Title: pepA – Probable cytosol aminopeptidase, Vibrio parahaemolyticus

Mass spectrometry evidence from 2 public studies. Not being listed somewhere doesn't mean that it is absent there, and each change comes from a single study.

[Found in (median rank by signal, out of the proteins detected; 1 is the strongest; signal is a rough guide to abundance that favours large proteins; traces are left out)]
• cultured cells  #220 of 2200 (1 study)
• biofilm  #260 of 1600 (1 study)

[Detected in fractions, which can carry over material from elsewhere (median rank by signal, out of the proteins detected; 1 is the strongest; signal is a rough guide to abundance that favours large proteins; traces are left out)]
• cultured cells, culture medium  #200 of 1200 (1 study)

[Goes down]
• Δhcp2 (inactive T6SS2) vs hcp2 intact, both Δhcp1 [culture medium of Vibrio parahaemolyticus RIMD 2210633 Δhcp1 expressing TfoX, grown in LB with arabinose]: 3x (n=3)